**acaa2, 3-ketoacyl-CoA thiolase, mitochondrial isoform X1 in Xenopus tropicalis [A0A6I8RGB7]**

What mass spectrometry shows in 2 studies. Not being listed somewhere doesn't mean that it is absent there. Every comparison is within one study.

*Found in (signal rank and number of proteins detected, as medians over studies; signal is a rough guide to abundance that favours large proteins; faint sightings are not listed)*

- embryo | #310 of 1900 (1 study)
- toe tip | #430 of 2300 (1 study)
- toe tip with claw | #590 of 2100 (1 study)
- back skin | #730 of 2100 (1 study)

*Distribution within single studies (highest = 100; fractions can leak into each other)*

- toe tip 100, toe tip with claw 74, back skin 49

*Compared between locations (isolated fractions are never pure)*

- clawless outer toe tips vs back skin [Xenopus tropicalis]: 2x higher (n=3)